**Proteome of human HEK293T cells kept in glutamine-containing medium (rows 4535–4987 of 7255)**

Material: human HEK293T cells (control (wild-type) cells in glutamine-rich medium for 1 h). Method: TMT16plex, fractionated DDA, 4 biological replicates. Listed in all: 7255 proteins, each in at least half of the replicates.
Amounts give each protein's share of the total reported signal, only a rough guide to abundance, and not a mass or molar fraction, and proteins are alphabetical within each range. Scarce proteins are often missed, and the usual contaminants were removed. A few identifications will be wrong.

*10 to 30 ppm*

| Gene | Protein name |
| --- | --- |
| ABHD11 | sn-1-specific diacylglycerol lipase ABHD11 |
| ABHD17A | Alpha/beta hydrolase domain-containing protein 17A |
| ACSF2 | Medium-chain acyl-CoA ligase ACSF2, mitochondrial |
| ACTR1B | Beta-centractin |
| ACTR5 | Actin-related protein 5 |
| ADAT2 | tRNA-specific adenosine deaminase 2 |
| AGPAT4 | 1-acyl-sn-glycerol-3-phosphate acyltransferase delta |
| AHCYL2 | Adenosylhomocysteinase 3 |
| ALAS1 | 5-aminolevulinate synthase, non-specific, mitochondrial |
| ALG13 | UDP-N-acetylglucosamine transferase subunit ALG13 |
| ALKBH3 | Alpha-ketoglutarate-dependent dioxygenase alkB homolog 3 |
| ALKBH4 | Alpha-ketoglutarate-dependent dioxygenase alkB homolog 4 |
| AMFR | E3 ubiquitin-protein ligase AMFR |
| ANAPC16 | Anaphase-promoting complex subunit 16 |
| ANK2 | Ankyrin-2 |
| ANO10 | Anoctamin-10 |
| ANO6 | Anoctamin-6 |
| AP2S1 | AP-2 complex subunit sigma |
| APOBEC3B | DNA dC->dU-editing enzyme APOBEC-3B |
| APOBEC3C | DNA dC->dU-editing enzyme APOBEC-3C |
| ARG2 | Arginase-2, mitochondrial |
| ARHGAP19 | Rho GTPase-activating protein 19 |
| ARHGEF10 | Rho guanine nucleotide exchange factor 10 |
| ARK2N | Protein ARK2N |
| ARV1 | Protein ARV1 |
| ASDURF | ASNSD1 upstream open reading frame protein |
| ASF1A | Histone chaperone ASF1A |
| ASL | Argininosuccinate lyase |
| ATF7IP | Activating transcription factor 7-interacting protein 1 |
| ATG7 | Ubiquitin-like modifier-activating enzyme ATG7 |
| ATP6V0A2 | V-type proton ATPase 116 kDa subunit a 2 |
| ATP8B3 | Phospholipid-transporting ATPase IK |
| ATXN3 | Ataxin-3 |
| B2M | Beta-2-microglobulin |
| BAG1 | BAG family molecular chaperone regulator 1 |
| BAG4 | BAG family molecular chaperone regulator 4 |
| BARD1 | BRCA1-associated RING domain protein 1 |
| BECN1 | Beclin-1 |
| BET1 | BET1 homolog |
| BIN1 | Myc box-dependent-interacting protein 1 |
| BIN3 | Bridging integrator 3 |
| BLOC1S1 | Biogenesis of lysosome-related organelles complex 1 subunit 1 |
| BLOC1S2 | Biogenesis of lysosome-related organelles complex 1 subunit 2 |
| BLTP3B | Bridge-like lipid transfer protein family member 3B |
| BOLA3 | BolA-like protein 3 |
| BRD9 | Bromodomain-containing protein 9 |
| BRMS1L | Breast cancer metastasis-suppressor 1-like protein |
| BSDC1 | BSD domain-containing protein 1 |
| C19orf47 | Uncharacterized protein C19orf47 |
| CACNA2D1 | Voltage-dependent calcium channel subunit alpha-2/delta-1 |
| CACUL1 | CDK2-associated and cullin domain-containing protein 1 |
| CALCOCO1 | Calcium-binding and coiled-coil domain-containing protein 1 |
| CAMKK1 | Calcium/calmodulin-dependent protein kinase kinase 1 |
| CANT1 | Soluble calcium-activated nucleotidase 1 |
| CCDC137 | Coiled-coil domain-containing protein 137 |
| CCDC32 | Coiled-coil domain-containing protein 32 |
| CCDC8 | Coiled-coil domain-containing protein 8 |
| CCDC9 | Coiled-coil domain-containing protein 9 |
| CCNL1 | Cyclin-L1 |
| CCNT2 | Cyclin-T2 |
| CD47 | Leukocyte surface antigen CD47 |
| CDC42EP1 | Cdc42 effector protein 1 |
| CDK17 | Cyclin-dependent kinase 17 |
| CENPK | Centromere protein K |
| CEP250 | Centrosome-associated protein CEP250 |
| CEP350 | Centrosome-associated protein 350 |
| CEP68 | Centrosomal protein of 68 kDa |
| CFAP97 | Cilia- and flagella-associated protein 97 |
| CHDH | Choline dehydrogenase, mitochondrial |
| CISD1 | CDGSH iron-sulfur domain-containing protein 1 |
| CLK2 | Dual specificity protein kinase CLK2 |
| CLYBL | Citramalyl-CoA lyase, mitochondrial |
| CNOT8 | CCR4-NOT transcription complex subunit 8 |
| CNPY4 | Protein canopy homolog 4 |
| COA1 | Cytochrome c oxidase assembly factor 1 homolog |
| COMMD10 | COMM domain-containing protein 10 |
| COMMD2 | COMM domain-containing protein 2 |
| COMMD8 | COMM domain-containing protein 8 |
| COQ3 | Ubiquinone biosynthesis O-methyltransferase, mitochondrial |
| COX5B | Cytochrome c oxidase subunit 5B, mitochondrial |
| CPNE8 | Copine-8 |
| CPT1A | Carnitine O-palmitoyltransferase 1, liver isoform |
| CRELD2 | Protein disulfide isomerase CRELD2 |
| CRLF3 | Cytokine receptor-like factor 3 |
| CRTC2 | CREB-regulated transcription coactivator 2 |
| CST9L | Cystatin-9-like |
| CTSV | Cathepsin L2 |
| DAB2 | Disabled homolog 2 |
| DCLK1 | Serine/threonine-protein kinase DCLK1 |
| DERL1 | Derlin-1 |
| DGUOK | Deoxyguanosine kinase, mitochondrial |
| DIPK2A | Divergent protein kinase domain 2A |
| DIS3L | DIS3-like exonuclease 1 |
| DMXL2 | DmX-like protein 2 |
| DNAJC16 | DnaJ homolog subfamily C member 16 |
| DNAJC21 | DnaJ homolog subfamily C member 21 |
| DNAL1 | Dynein axonemal light chain 1 |
| DOCK6 | Dedicator of cytokinesis protein 6 |
| DPAGT1 | UDP-N-acetylglucosamine--dolichyl-phosphate N-acetylglucosaminephosphotransferase |
| DPH1 | 2-(3-amino-3-carboxypropyl)histidine synthase subunit 1 |
| DPH6 | Diphthine--ammonia ligase |
| DPYSL4 | Dihydropyrimidinase-related protein 4 |
| DR1 | Protein Dr1 |
| DROSHA | Ribonuclease 3 |
| DTX3L | E3 ubiquitin-protein ligase DTX3L |
| DUSP9 | Dual specificity protein phosphatase 9 |
| DYNC2I1 | Cytoplasmic dynein 2 intermediate chain 1 |
| DYNC2I2 | Cytoplasmic dynein 2 intermediate chain 2 |
| DYNLL2 | Dynein light chain 2, cytoplasmic |
| EAF1 | ELL-associated factor 1 |
| EEPD1 | Endonuclease/exonuclease/phosphatase family domain-containing protein 1 |
| EFHD1 | EF-hand domain-containing protein D1 |
| EFNB1 | Ephrin-B1 |
| EI24 | Etoposide-induced protein 2.4 homolog |
| EIF2AK1 | Eukaryotic translation initiation factor 2-alpha kinase 1 |
| ELOVL1 | Very long chain fatty acid elongase 1 |
| ELP4 | Elongator complex protein 4 |
| EMC10 | ER membrane protein complex subunit 10 |
| EMC4 | ER membrane protein complex subunit 4 |
| EME1 | Structure-specific endonuclease subunit EME1 |
| ENPP1 | Ectonucleotide pyrophosphatase/phosphodiesterase family member 1 |
| EPHA2 | Ephrin type-A receptor 2 |
| EPHX2 | Bifunctional epoxide hydrolase 2 |
| ERAP1 | Endoplasmic reticulum aminopeptidase 1 |
| ERCC3 | General transcription and DNA repair factor IIH helicase/translocase subunit XPB |
| ERCC5 | DNA excision repair protein ERCC-5 |
| EXTL3 | Exostosin-like 3 |
| EYA3 | Protein phosphatase EYA3 |
| FAHD1 | Oxaloacetate tautomerase FAHD1, mitochondrial |
| FAM117B | Protein FAM117B |
| FAM32A | Protein FAM32A |
| FAM76A | Protein FAM76A |
| FAM76B | Protein FAM76B |
| FAM83D | Protein FAM83D |
| FANCG | Fanconi anemia group G protein |
| FARS2 | Phenylalanine--tRNA ligase, mitochondrial |
| FASTKD1 | FAST kinase domain-containing protein 1, mitochondrial |
| FASTKD3 | FAST kinase domain-containing protein 3, mitochondrial |
| FAT1 | Protocadherin Fat 1 |
| FBXO5 | F-box only protein 5 |
| FBXW11 | F-box/WD repeat-containing protein 11 |
| FCF1 | rRNA-processing protein FCF1 homolog |
| FEM1A | Protein fem-1 homolog A |
| FHIT | Bis(5'-adenosyl)-triphosphatase |
| FHL3 | Four and a half LIM domains protein 3 |
| FOXC1 | Forkhead box protein C1 |
| FRYL | Protein furry homolog-like |
| FTSJ1 | tRNA (cytidine(32)/guanosine(34)-2'-O)-methyltransferase |
| FYTTD1 | UAP56-interacting factor |
| GATC | Glutamyl-tRNA(Gln) amidotransferase subunit C, mitochondrial |
| GDAP2 | Ganglioside-induced differentiation-associated protein 2 |
| GET1 | Guided entry of tail-anchored proteins factor 1 |
| GGNBP2 | Gametogenetin-binding protein 2 |
| GHDC | GH3 domain-containing protein |
| GID4 | Glucose-induced degradation protein 4 homolog |
| GM2A | Ganglioside GM2 activator |
| GMEB1 | Glucocorticoid modulatory element-binding protein 1 |
| GMEB2 | Glucocorticoid modulatory element-binding protein 2 |
| GNAI1 | Guanine nucleotide-binding protein G(i) subunit alpha-1 |
| GOLM1 | Golgi membrane protein 1 |
| GPAT3 | Glycerol-3-phosphate acyltransferase 3 |
| GPATCH2 | G patch domain-containing protein 2 |
| GPS2 | G protein pathway suppressor 2 |
| GPX8 | Probable glutathione peroxidase 8 |
| GRPEL2 | GrpE protein homolog 2, mitochondrial |
| GUF1 | Translation factor GUF1, mitochondrial |
| GULP1 | PTB domain-containing engulfment adapter protein 1 |
| H1-0 | Histone H1.0 |
| HDHD2 | Haloacid dehalogenase-like hydrolase domain-containing protein 2 |
| HECTD4 | Probable E3 ubiquitin-protein ligase HECTD4 |
| HELZ2 | 3'-5' exoribonuclease HELZ2 |
| HINT2 | Adenosine 5'-monophosphoramidase HINT2 |
| HIRA | Protein HIRA |
| HMGCR | 3-hydroxy-3-methylglutaryl-coenzyme A reductase |
| HMGN4 | High mobility group nucleosome-binding domain-containing protein 4 |
| HPCAL4 | Hippocalcin-like protein 4 |
| HSPA6 | Heat shock 70 kDa protein 6 |
| HTATIP2 | Protein HTATIP2 |
| IBA57 | Iron-sulfur cluster assembly factor IBA57, mitochondrial |
| ICE2 | Little elongation complex subunit 2 |
| IFRD2 | Interferon-related developmental regulator 2 |
| INSR | Insulin receptor |
| INTS14 | Integrator complex subunit 14 |
| IQSEC1 | IQ motif and SEC7 domain-containing protein 1 |
| ISCA2 | Iron-sulfur cluster assembly 2 homolog, mitochondrial |
| ISOC2 | Isochorismatase domain-containing protein 2 |
| ITGA5 | Integrin alpha-5 |
| JADE3 | Protein Jade-3 |
| JPH1 | Junctophilin-1 |
| JUN | Transcription factor Jun |
| KANSL3 | KAT8 regulatory NSL complex subunit 3 |
| KCT2 | Keratinocyte-associated transmembrane protein 2 |
| KCTD9 | BTB/POZ domain-containing protein KCTD9 |
| KDM5A | Lysine-specific demethylase 5A |
| KHDC4 | KH homology domain-containing protein 4 |
| KIAA0319L | Dyslexia-associated protein KIAA0319-like protein |
| KIDINS220 | Kinase D-interacting substrate of 220 kDa |
| KIF18B | Kinesin-like protein KIF18B |
| KLF16 | Krueppel-like factor 16 |
| KYAT1 | Kynurenine--oxoglutarate transaminase 1 |
| LDB1 | LIM domain-binding protein 1 |
| LENG8 | Leukocyte receptor cluster member 8 |
| LIN7A | Protein lin-7 homolog A |
| LIN9 | Protein lin-9 homolog |
| LMF2 | Lipase maturation factor 2 |
| LPCAT3 | Lysophospholipid acyltransferase 5 |
| LRATD2 | Protein LRATD2 |
| LRRC1 | Leucine-rich repeat-containing protein 1 |
| LYRM4 | LYR motif-containing protein 4 |
| MAN1B1 | Endoplasmic reticulum mannosyl-oligosaccharide 1,2-alpha-mannosidase |
| MAP3K20 | Mitogen-activated protein kinase kinase kinase 20 |
| MAP4K5 | Mitogen-activated protein kinase kinase kinase kinase 5 |
| MAPK7 | Mitogen-activated protein kinase 7 |
| MBD1 | Methyl-CpG-binding domain protein 1 |
| MCM3AP | Germinal-center associated nuclear protein |
| MCM8 | DNA helicase MCM8 |
| MED28 | Mediator of RNA polymerase II transcription subunit 28 |
| MED30 | Mediator of RNA polymerase II transcription subunit 30 |
| MGST1 | Microsomal glutathione S-transferase 1 |
| MID1IP1 | Mid1-interacting protein 1 |
| MINPP1 | Multiple inositol polyphosphate phosphatase 1 |
| MITD1 | MIT domain-containing protein 1 |
| MKKS | Alternative protein MKKS |
| MMAB | Corrinoid adenosyltransferase MMAB |
| MOB2 | MOB kinase activator 2 |
| MRC2 | C-type mannose receptor 2 |
| MRM2 | rRNA methyltransferase 2, mitochondrial |
| MRPL10 | Large ribosomal subunit protein uL10m |
| MRPL57 | Large ribosomal subunit protein mL63 |
| MRPS10 | Small ribosomal subunit protein uS10m |
| MRPS11 | Small ribosomal subunit protein uS11m |
| MRS2 | Magnesium transporter MRS2 homolog, mitochondrial |
| MSRA | Mitochondrial peptide methionine sulfoxide reductase |
| MTFR1 | Mitochondrial fission regulator 1 |
| MTG1 | Mitochondrial ribosome-associated GTPase 1 |
| MTHFR | Methylenetetrahydrofolate reductase (NADPH) |
| MTO1 | 5-taurinomethyluridine-[tRNA] synthase subunit MTO1, mitochondrial |
| NAA16 | N-alpha-acetyltransferase 16, NatA auxiliary subunit |
| NANP | N-acylneuraminate-9-phosphatase |
| NCAM1 | Neural cell adhesion molecule 1 |
| NDUFA11 | NADH dehydrogenase [ubiquinone] 1 alpha subcomplex subunit 11 |
| NDUFB3 | NADH dehydrogenase [ubiquinone] 1 beta subcomplex subunit 3 |
| NDUFB8 | NADH dehydrogenase [ubiquinone] 1 beta subcomplex subunit 8, mitochondrial |
| NEK3 | Serine/threonine-protein kinase Nek3 |
| NEK7 | Serine/threonine-protein kinase Nek7 |
| NEXN | Nexilin |
| NFATC3 | Nuclear factor of activated T-cells, cytoplasmic 3 |
| NFU1 | NFU1 iron-sulfur cluster scaffold homolog, mitochondrial |
| NFX1 | Transcriptional repressor NF-X1 |
| NFYC | Nuclear transcription factor Y subunit gamma |
| NGLY1 | Peptide-N(4)-(N-acetyl-beta-glucosaminyl)asparagine amidase |
| NGRN | Neugrin |
| NIBAN1 | Protein Niban 1 |
| NME6 | Nucleoside diphosphate kinase 6 |
| NOCT | Nocturnin |
| NOL12 | Nucleolar protein 12 |
| NOP10 | H/ACA ribonucleoprotein complex subunit 3 |
| NPC2 | NPC intracellular cholesterol transporter 2 |
| NR2C1 | Nuclear receptor subfamily 2 group C member 1 |
| NR3C1 | Glucocorticoid receptor |
| NSMCE4A | Non-structural maintenance of chromosomes element 4 homolog A |
| NUBP2 | Cytosolic Fe-S cluster assembly factor NUBP2 |
| NUDT16L1 | Tudor-interacting repair regulator protein |
| OAS3 | 2'-5'-oligoadenylate synthase 3 |
| OCIAD2 | OCIA domain-containing protein 2 |
| OFD1 | Centriole and centriolar satellite protein OFD1 |
| OGFOD3 | 2-oxoglutarate and iron-dependent oxygenase domain-containing protein 3 |
| OSBPL6 | Oxysterol-binding protein-related protein 6 |
| PARP9 | Protein mono-ADP-ribosyltransferase PARP9 |
| PARVB | Beta-parvin |
| PASK | PAS domain-containing serine/threonine-protein kinase |
| PBX2 | Pre-B-cell leukemia transcription factor 2 |
| PBXIP1 | Pre-B-cell leukemia transcription factor-interacting protein 1 |
| PCDH7 | Protocadherin-7 |
| PDK1 | [Pyruvate dehydrogenase (acetyl-transferring)] kinase isozyme 1, mitochondrial |
| PDLIM4 | PDZ and LIM domain protein 4 |
| PDSS2 | All trans-polyprenyl-diphosphate synthase PDSS2 |
| PDZD11 | PDZ domain-containing protein 11 |
| PHKG2 | Phosphorylase b kinase gamma catalytic chain, liver/testis isoform |
| PHLDB2 | Pleckstrin homology-like domain family B member 2 |
| PIGH | Phosphatidylinositol N-acetylglucosaminyltransferase subunit H |
| PISD | Phosphatidylserine decarboxylase proenzyme, mitochondrial |
| PLEKHA1 | Pleckstrin homology domain-containing family A member 1 |
| PLEKHG3 | Pleckstrin homology domain-containing family G member 3 |
| PMF1 | Polyamine-modulated factor 1 |
| POGK | Pogo transposable element with KRAB domain |
| POLR2D | DNA-directed RNA polymerase II subunit RPB4 |
| POP5 | Ribonuclease P/MRP protein subunit POP5 |
| POP7 | Ribonuclease P protein subunit p20 |
| POTEJ | POTE ankyrin domain family member J |
| PPP1R21 | Protein phosphatase 1 regulatory subunit 21 |
| PPP2CA | Serine/threonine-protein phosphatase 2A catalytic subunit alpha isoform |
| PPP2R2D | Serine/threonine-protein phosphatase 2A 55 kDa regulatory subunit B delta isoform |
| PPP3CB | Serine/threonine-protein phosphatase 2B catalytic subunit beta isoform |
| PPP6R2 | Serine/threonine-protein phosphatase 6 regulatory subunit 2 |
| PPT2 | Lysosomal thioesterase PPT2 |
| PRKACB | cAMP-dependent protein kinase catalytic subunit beta |
| PRKAR2B | cAMP-dependent protein kinase type II-beta regulatory subunit |
| PRKCB | Protein kinase C beta type |
| PRMT7 | Protein arginine N-methyltransferase 7 |
| PRPH | Peripherin |
| PSEN1 | Presenilin-1 |
| PTPMT1 | Phosphatidylglycerophosphatase and protein-tyrosine phosphatase 1 |
| PTRH1 | Peptidyl-tRNA hydrolase |
| PUS10 | tRNA pseudouridine synthase Pus10 |
| PUS3 | tRNA pseudouridine(38/39) synthase |
| Q6ZSR9 | Uncharacterized protein FLJ45252 |
| QSER1 | Glutamine and serine-rich protein 1 |
| RAB11FIP5 | Rab11 family-interacting protein 5 |
| RAB22A | Ras-related protein Rab-22A |
| RAB33B | Ras-related protein Rab-33B |
| RAD51C | DNA repair protein RAD51 homolog 3 |
| RAD54B | DNA repair and recombination protein RAD54B |
| RAP2C | Ras-related protein Rap-2c |
| RBPMS2 | RNA-binding protein with multiple splicing 2 |
| RBSN | Rabenosyn-5 |
| RBX1 | E3 ubiquitin-protein ligase RBX1 |
| RCHY1 | RING finger and CHY zinc finger domain-containing protein 1 |
| RFT1 | Man(5)GlcNAc(2)-PP-dolichol translocation protein RFT1 |
| RFTN1 | Raftlin |
| RFX5 | DNA-binding protein RFX5 |
| RICTOR | Rapamycin-insensitive companion of mTOR |
| RING1 | E3 ubiquitin-protein ligase RING1 |
| RIOX1 | Ribosomal oxygenase 1 |
| RIPK2 | Receptor-interacting serine/threonine-protein kinase 2 |
| RIPOR1 | Rho family-interacting cell polarization regulator 1 |
| RMI2 | RecQ-mediated genome instability protein 2 |
| RMND1 | Required for meiotic nuclear division protein 1 homolog |
| RPP25 | Ribonuclease P protein subunit p25 |
| RSBN1L | Lysine-specific demethylase RSBN1L |
| RSPRY1 | RING finger and SPRY domain-containing protein 1 |
| RTKN | Rhotekin |
| SAC3D1 | SAC3 domain-containing protein 1 |
| SAV1 | Protein salvador homolog 1 |
| SCAI | Protein SCAI |
| SCARB1 | Scavenger receptor class B member 1 |
| SCFD2 | Sec1 family domain-containing protein 2 |
| SDHAF3 | Succinate dehydrogenase assembly factor 3, mitochondrial |
| SEL1L | Protein sel-1 homolog 1 |
| SENP1 | Sentrin-specific protease 1 |
| SENP6 | Sentrin-specific protease 6 |
| SEPHS2 | Selenide, water dikinase 2 |
| SERF2 | Small EDRK-rich factor 2 |
| SFXN4 | Sideroflexin-4 |
| SGTB | Small glutamine-rich tetratricopeptide repeat-containing protein beta |
| SH3KBP1 | SH3 domain-containing kinase-binding protein 1 |
| SHPK | Sedoheptulokinase |
| SHPRH | E3 ubiquitin-protein ligase SHPRH |
| SIRT2 | NAD-dependent protein deacetylase sirtuin-2 |
| SIX1 | Homeobox protein SIX1 |
| SLC1A4 | Neutral amino acid transporter A |
| SLC20A1 | Sodium-dependent phosphate transporter 1 |
| SLC39A7 | Zinc transporter SLC39A7 |
| SLC44A1 | Choline transporter-like protein 1 |
| SMCR8 | Guanine nucleotide exchange protein SMCR8 |
| SMG5 | Nonsense-mediated mRNA decay factor SMG5 |
| SMG7 | Nonsense-mediated mRNA decay factor SMG7 |
| SMYD2 | N-lysine methyltransferase SMYD2 |
| SNRNP27 | U4/U6.U5 small nuclear ribonucleoprotein 27 kDa protein |
| SNX18 | Sorting nexin-18 |
| SNX25 | Sorting nexin-25 |
| SPAG1 | Sperm-associated antigen 1 |
| SPCS1 | Signal peptidase complex subunit 1 |
| SPCS3 | Signal peptidase complex subunit 3 |
| SPRYD7 | SPRY domain-containing protein 7 |
| SQSTM1 | Sequestosome-1 |
| SRC | Proto-oncogene tyrosine-protein kinase Src |
| SS18 | Protein SSXT |
| STAT5B | Signal transducer and activator of transcription 5B |
| STK11IP | Serine/threonine-protein kinase 11-interacting protein |
| STK24 | Serine/threonine-protein kinase 24 |
| STK25 | Serine/threonine-protein kinase 25 |
| STK3 | Serine/threonine-protein kinase 3 |
| STK38L | Serine/threonine-protein kinase 38-like |
| STK39 | STE20/SPS1-related proline-alanine-rich protein kinase |
| STMN3 | Stathmin-3 |
| STX17 | Syntaxin-17 |
| SUPT7L | STAGA complex 65 subunit gamma |
| SV2A | Synaptic vesicle glycoprotein 2A |
| SYNE1 | Nesprin-1 |
| TAF1 | Transcription initiation factor TFIID subunit 1 |
| TASOR2 | Protein TASOR 2 |
| TEAD4 | Transcriptional enhancer factor TEF-3 |
| TFDP1 | Transcription factor Dp-1 |
| TGFBR1 | TGF-beta receptor type-1 |
| TGOLN2 | Trans-Golgi network integral membrane protein 2 |
| TGS1 | Trimethylguanosine synthase |
| THTPA | Thiamine-triphosphatase |
| TIMMDC1 | Complex I assembly factor TIMMDC1, mitochondrial |
| TIPIN | TIMELESS-interacting protein |
| TM9SF2 | Transmembrane 9 superfamily member 2 |
| TMBIM6 | Bax inhibitor 1 |
| TMED1 | Transmembrane emp24 domain-containing protein 1 |
| TMED3 | Transmembrane emp24 domain-containing protein 3 |
| TMEM106B | Transmembrane protein 106B |
| TMEM160 | Transmembrane protein 160 |
| TMEM165 | Putative divalent cation/proton antiporter TMEM165 |
| TMEM209 | Transmembrane protein 209 |
| TMEM237 | Transmembrane protein 237 |
| TMEM70 | Transmembrane protein 70, mitochondrial |
| TMUB1 | Transmembrane and ubiquitin-like domain-containing protein 1 |
| TNIK | TRAF2 and NCK-interacting protein kinase |
| TNRC6A | Trinucleotide repeat-containing gene 6A protein |
| TOM1 | Target of Myb1 membrane trafficking protein |
| TOMM20 | Mitochondrial import receptor subunit TOM20 homolog |
| TOR1B | Torsin-1B |
| TRABD | TraB domain-containing protein |
| TRAF3IP1 | TRAF3-interacting protein 1 |
| TRAFD1 | TRAF-type zinc finger domain-containing protein 1 |
| TRAM1 | Translocating chain-associated membrane protein 1 |
| TRAPPC1 | Trafficking protein particle complex subunit 1 |
| TRAPPC13 | Trafficking protein particle complex subunit 13 |
| TRAPPC5 | Trafficking protein particle complex subunit 5 |
| TRIM27 | Zinc finger protein RFP |
| TRIO | Triple functional domain protein |
| TRMT61A | tRNA (adenine(58)-N(1))-methyltransferase catalytic subunit TRMT61A |
| TRNAU1AP | tRNA selenocysteine 1-associated protein 1 |
| TRUB2 | Pseudouridylate synthase TRUB2, mitochondrial |
| TSC1 | Hamartin |
| TSPAN13 | Tetraspanin-13 |
| TSPAN3 | Tetraspanin-3 |
| TTC14 | Tetratricopeptide repeat protein 14 |
| TTC21B | Tetratricopeptide repeat protein 21B |
| TTF1 | Transcription termination factor 1 |
| TUBGCP6 | Gamma-tubulin complex component 6 |
| TUSC2 | Tumor suppressor candidate 2 |
| TXNRD2 | Thioredoxin reductase 2, mitochondrial |
| TYSND1 | Peroxisomal leader peptide-processing protease |
| UBR2 | E3 ubiquitin-protein ligase UBR2 |
| UBXN6 | UBX domain-containing protein 6 |
| UQCC6 | Ubiquinol-cytochrome c reductase complex assembly factor 6 |
| URGCP | Up-regulator of cell proliferation |
| USE1 | Vesicle transport protein USE1 |
| USP33 | Ubiquitin carboxyl-terminal hydrolase 33 |
| VAMP8 | Vesicle-associated membrane protein 8 |
| VKORC1L1 | Vitamin K epoxide reductase complex subunit 1-like protein 1 |
| WDR35 | WD repeat-containing protein 35 |
| WDR76 | WD repeat-containing protein 76 |
| WLS | Protein wntless homolog |
| XPNPEP3 | Xaa-Pro aminopeptidase 3 |
| YOD1 | Ubiquitin thioesterase OTU1 |
| YPEL5 | Protein yippee-like 5 |
| ZBTB21 | Zinc finger and BTB domain-containing protein 21 |
| ZCCHC9 | Zinc finger CCHC domain-containing protein 9 |
| ZEB1 | Zinc finger E-box-binding homeobox 1 |
| ZFAND5 | AN1-type zinc finger protein 5 |
| ZFHX4 | Zinc finger homeobox protein 4 |
| ZFYVE19 | Abscission/NoCut checkpoint regulator |
| ZNF143 | Zinc finger protein 143 |
| ZNF146 | Zinc finger protein OZF |
| ZNF451 | E3 SUMO-protein ligase ZNF451 |
| ZNF574 | Zinc finger protein 574 |
| ZNF787 | Zinc finger protein 787 |